# SRP19 Signal recognition particle 19 kDa protein in Arabidopsis thaliana

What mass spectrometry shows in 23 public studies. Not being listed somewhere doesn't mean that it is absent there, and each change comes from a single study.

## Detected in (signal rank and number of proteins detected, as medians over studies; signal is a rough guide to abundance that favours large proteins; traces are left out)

cultured cells	rank 670 of 2800 (1 study)
embryo	rank 800 of 1900 (1 study)
mature pollen	rank 1100 of 3700 (1 study)
seed	rank 1900 of 7800 (1 study)
root	rank 1900 of 6600 (5 studies, 1300 to 2200)
seedling	rank 2400 of 5400 (5 studies, 1500 to 4700)
whole plant	rank 2600 of 5400 (4 studies, 1400 to 3300)
cell suspension culture	rank 2500 of 4800 (1 study)
leaf	rank 2400 of 4300 (1 study)
shoot	rank 2800 of 5300 (2 studies, 2700 to 2800)

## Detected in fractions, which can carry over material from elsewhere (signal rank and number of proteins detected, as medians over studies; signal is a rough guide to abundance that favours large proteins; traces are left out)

seed, polysomes	rank 1100 of 5300 (1 study)

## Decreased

seeds of Arabidopsis thaliana accession Cvi-0 vs seeds of Arabidopsis thaliana accession Col-0 | Cvi-0 vs Col-0, imbibed seeds, monosomal fraction | 2.9x (n=3)
whole Arabidopsis thaliana plants | var1-1 mutant vs wild type, under cold stress at 12 °C | 3.4x (n=3)
Arabidopsis thaliana Col-0 plants | carbon starvation vs control with carbon | 2.3x (n=4)

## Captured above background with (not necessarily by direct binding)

streptavidin pull-downs from 7-day-old Arabidopsis thaliana seedlings expressing TurboID-Venus-ROP6 vs streptavidin pull-downs from 7-day-old Arabidopsis thaliana seedlings expressing TurboID-YFP | TurboID-ROP6 pull-down vs TurboID-YFP alone, both mock-treated | 5.1x (n=3)
streptavidin pull-downs from 7-day-old Arabidopsis thaliana seedlings expressing TurboID-Venus-ROP6 vs streptavidin pull-downs from 7-day-old Arabidopsis thaliana seedlings expressing TurboID-YFP | TurboID-ROP6 pull-down vs TurboID-YFP alone, both IAA-treated | 3.1x (n=3)

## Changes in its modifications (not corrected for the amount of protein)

K53 ubiquitination (K-ε-GG) (Q943Z6): 10-day-old Arabidopsis thaliana seedlings | dexamethasone (10 µM, 6 h, VND7 induction) vs mock, in VND7-VP16-GR line | 2.8x higher (n=4)